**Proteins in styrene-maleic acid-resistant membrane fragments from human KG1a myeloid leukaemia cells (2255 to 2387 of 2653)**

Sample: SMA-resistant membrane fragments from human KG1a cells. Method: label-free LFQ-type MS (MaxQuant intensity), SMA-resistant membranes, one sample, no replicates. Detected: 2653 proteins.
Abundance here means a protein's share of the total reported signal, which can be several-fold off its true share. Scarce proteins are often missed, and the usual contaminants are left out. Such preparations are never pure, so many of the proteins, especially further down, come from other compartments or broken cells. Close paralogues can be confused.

symbol,accession,protein,share (ppm)
COBLL1,Q53SF7,Cordon-bleu protein-like 1,6.1
BLOC1S3,Q6QNY0,Biogenesis of lysosome-related organelles complex 1 subunit 3,6
SNX2,O60749,Sorting nexin-2,5.9
APOBEC3C,Q9NRW3,DNA dC->dU-editing enzyme APOBEC-3C,5.9
CDK5RAP3,Q96JB5,CDK5 regulatory subunit-associated protein 3,5.9
MTSS1,O43312,Protein MTSS 1,5.9
NUMB,P49757,Protein numb homolog,5.9
ZNG1A/ZNG1F/ZNG1C/…,Q9BRT8,Zinc-regulated GTPase metalloprotein activator 1A,5.9
EIF2B3,Q9NR50,Translation initiation factor eIF2B subunit gamma,5.9
POGLUT1,Q8NBL1,Protein O-glucosyltransferase 1,5.8
QTRT1,Q9BXR0,Queuine tRNA-ribosyltransferase catalytic subunit 1,5.8
CDK11B/CDK11A,P21127,Cyclin-dependent kinase 11B,5.8
PTP4A2,Q12974,Protein tyrosine phosphatase type IVA 2,5.7
CUL1,Q13616,Cullin-1,5.7
TWF1,Q12792,Twinfilin-1,5.7
TESC,Q96BS2,Calcineurin B homologous protein 3,5.7
CREG1,O75629,Protein CREG1,5.6
GIT1,Q9Y2X7,ARF GTPase-activating protein GIT1,5.6
EXOSC3,Q9NQT5,Exosome complex component RRP40,5.6
SLC2A1,P11166,"Solute carrier family 2, facilitated glucose transporter member 1",5.6
ATP6AP1,Q15904,V-type proton ATPase subunit S1,5.6
CNOT2,Q9NZN8,CCR4-NOT transcription complex subunit 2,5.6
MRPS7,Q9Y2R9,Small ribosomal subunit protein uS7m,5.6
NFYA,P23511,Nuclear transcription factor Y subunit alpha,5.6
NFATC2IP,Q8NCF5,NFATC2-interacting protein,5.6
PATL1,Q86TB9,Protein PAT1 homolog 1,5.6
SLBP,Q14493,Histone RNA hairpin-binding protein,5.5
DOHH,Q9BU89,Deoxyhypusine hydroxylase,5.5
WRNIP1,Q96S55,ATPase WRNIP1,5.5
LDB1,Q86U70,LIM domain-binding protein 1,5.5
POLR2K,P53803,"DNA-directed RNA polymerases I, II, and III subunit RPABC4",5.5
CKS1B,P61024,Cyclin-dependent kinases regulatory subunit 1,5.5
BAZ1B,Q9UIG0,Tyrosine-protein kinase BAZ1B,5.5
TP53BP1,Q12888,TP53-binding protein 1,5.4
DIP2B,Q9P265,Disco-interacting protein 2 homolog B,5.4
RAMAC,Q9BTL3,RNA guanine-N7 methyltransferase activating subunit,5.3
AP1S2,P56377,AP-1 complex subunit sigma-2,5.3
SMAP2,Q8WU79,Stromal membrane-associated protein 2,5.3
TRMT1,Q9NXH9,tRNA (guanine(26)-N(2))-dimethyltransferase,5.3
GOLPH3,Q9H4A6,Golgi phosphoprotein 3,5.3
IDI1,Q13907,Isopentenyl-diphosphate Delta-isomerase 1,5.3
PIEZO1,Q92508,Piezo-type mechanosensitive ion channel component 1,5.3
EED,O75530,Polycomb protein EED,5.3
PRH1,P02810,Salivary acidic proline-rich phosphoprotein 1/2,5.3
SEC62,Q99442,Translocation protein SEC62,5.2
CLYBL,Q8N0X4,"Citramalyl-CoA lyase, mitochondrial",5.2
ACSS1,Q9NUB1,"Acetyl-coenzyme A synthetase 2-like, mitochondrial",5.2
EFHD2,Q96C19,EF-hand domain-containing protein D2,5.2
EEA1,Q15075,Early endosome antigen 1,5.2
MRPL48,Q96GC5,Large ribosomal subunit protein mL48,5.1
CMTR1,Q8N1G2,Cap-specific mRNA (nucleoside-2'-O-)-methyltransferase 1,5.1
CRACR2A,Q9BSW2,EF-hand calcium-binding domain-containing protein 4B,5.1
OGFR,Q9NZT2,Opioid growth factor receptor,5.1
MRPL40,Q9NQ50,Large ribosomal subunit protein mL40,5.1
COPS9,Q8WXC6,COP9 signalosome complex subunit 9,5.1
THOC5,Q13769,THO complex subunit 5,5
BID,P55957,BH3-interacting domain death agonist,5
FOXRED1,Q96CU9,FAD-dependent oxidoreductase domain-containing protein 1,5
PLRG1,O43660,Pleiotropic regulator 1,5
CARD19,Q96LW7,Caspase recruitment domain-containing protein 19,5
UBR5,O95071,E3 ubiquitin-protein ligase UBR5,4.9
SMARCD1,Q96GM5,SWI/SNF-related matrix-associated actin-dependent regulator of chromatin subfamily D member 1,4.9
SNUPN,O95149,Snurportin-1,4.9
SCGB1D2,O95969,Secretoglobin family 1D member 2,4.9
WDR26,Q9H7D7,WD repeat-containing protein 26,4.9
TCIRG1,Q13488,V-type proton ATPase 116 kDa subunit a 3,4.9
PCK2,Q16822,"Phosphoenolpyruvate carboxykinase [GTP], mitochondrial",4.8
GBP5,Q96PP8,Guanylate-binding protein 5,4.8
SLC19A1,P41440,Reduced folate transporter,4.8
HEATR5B,Q9P2D3,HEAT repeat-containing protein 5B,4.8
SCAF8,Q9UPN6,SR-related and CTD-associated factor 8,4.8
RHOF,Q9HBH0,Rho-related GTP-binding protein RhoF,4.8
SYTL1,Q8IYJ3,Synaptotagmin-like protein 1,4.8
PQBP1,O60828,Polyglutamine-binding protein 1,4.8
PHIP,Q8WWQ0,PH-interacting protein,4.8
TRMT61A,Q96FX7,tRNA (adenine(58)-N(1))-methyltransferase catalytic subunit TRMT61A,4.7
WASHC3,Q9Y3C0,WASH complex subunit 3,4.7
NUP93,Q8N1F7,Nuclear pore complex protein Nup93,4.7
SEC16A,O15027,Protein transport protein Sec16A,4.7
PGP,A6NDG6,Glycerol-3-phosphate phosphatase,4.7
RAB8B,Q92930,Ras-related protein Rab-8B,4.6
PTPN1,P18031,Tyrosine-protein phosphatase non-receptor type 1,4.6
COMMD3-BMI1,R4GMX3,Polycomb complex protein BMI-1,4.6
DNAJC11,Q9NVH1,DnaJ homolog subfamily C member 11,4.6
PARVG,Q9HBI0,Gamma-parvin,4.6
STARD3,Q14849,StAR-related lipid transfer protein 3,4.6
DNAJB6,O75190,DnaJ homolog subfamily B member 6,4.6
EIF2B5,Q13144,Translation initiation factor eIF2B subunit epsilon,4.6
VAC14,Q08AM6,Protein VAC14 homolog,4.6
HGS,O14964,Hepatocyte growth factor-regulated tyrosine kinase substrate,4.6
TPPP,O94811,Tubulin polymerization-promoting protein,4.5
PIP4P1,Q86T03,"Type 1 phosphatidylinositol 4,5-bisphosphate 4-phosphatase",4.5
NAMPT,P43490,Nicotinamide phosphoribosyltransferase,4.5
PAF1,Q8N7H5,RNA polymerase II-associated factor 1 homolog,4.5
IKZF1,Q13422,DNA-binding protein Ikaros,4.5
MTX1,Q13505,Metaxin-1,4.4
UAP1L1,Q3KQV9,UDP-N-acetylhexosamine pyrophosphorylase-like protein 1,4.4
LRCH3,Q96II8,DISP complex protein LRCH3,4.4
GCFC2,P16383,Intron Large complex component GCFC2,4.4
MRPL52,Q86TS9,Large ribosomal subunit protein mL52,4.4
ZDHHC20,Q5W0Z9,Palmitoyltransferase ZDHHC20,4.4
P3H1,Q32P28,Prolyl 3-hydroxylase 1,4.4
CASP6,P55212,Caspase-6,4.4
TMEM106B,Q9NUM4,Transmembrane protein 106B,4.3
ATP2A3,Q93084,Sarcoplasmic/endoplasmic reticulum calcium ATPase 3,4.3
GFUS,Q13630,GDP-L-fucose synthase,4.3
AURKA,O14965,Aurora kinase A,4.3
NXF1,Q9UBU9,Nuclear RNA export factor 1,4.3
TNPO2,O14787,Transportin-2,4.3
P4HA1,P13674,Prolyl 4-hydroxylase subunit alpha-1,4.3
USP19,O94966,Ubiquitin carboxyl-terminal hydrolase 19,4.3
ANKLE2,Q86XL3,Ankyrin repeat and LEM domain-containing protein 2,4.3
FGFR1OP2,Q9NVK5,FGFR1 oncogene partner 2,4.2
LHPP,Q9H008,Phospholysine phosphohistidine inorganic pyrophosphate phosphatase,4.2
GOLGA7,Q7Z5G4,Golgin subfamily A member 7,4.2
MRPS9,P82933,Small ribosomal subunit protein uS9m,4.2
PLCB3,Q01970,"1-phosphatidylinositol 4,5-bisphosphate phosphodiesterase beta-3",4.2
DPM3,Q9P2X0,Dolichol-phosphate mannosyltransferase subunit 3,4.2
MRPL43,Q8N983,Large ribosomal subunit protein mL43,4.2
PIP4K2B,P78356,Phosphatidylinositol 5-phosphate 4-kinase type-2 beta,4.1
AP1G1,O43747,AP-1 complex subunit gamma-1,4.1
PEX19,P40855,Peroxisomal biogenesis factor 19,4.1
CLCC1,Q96S66,Chloride channel CLIC-like protein 1,4.1
HLA-E,P13747,"HLA class I histocompatibility antigen, alpha chain E",4.1
DERA,Q9Y315,Deoxyribose-phosphate aldolase,4.1
NOTCH1,P46531,Neurogenic locus notch homolog protein 1,4.1
PCNX3,Q9H6A9,Pecanex-like protein 3,4.1
NADSYN1,Q6IA69,Glutamine-dependent NAD(+) synthetase,4
TRMT1L,Q7Z2T5,tRNA (guanine(27)-N(2))-dimethyltransferase,4
DLG1,Q12959,Disks large homolog 1,4
LSM14B,Q9BX40,Protein LSM14 homolog B,4
STAT5B,P51692,Signal transducer and activator of transcription 5B,4
SQLE,Q14534,Squalene monooxygenase,4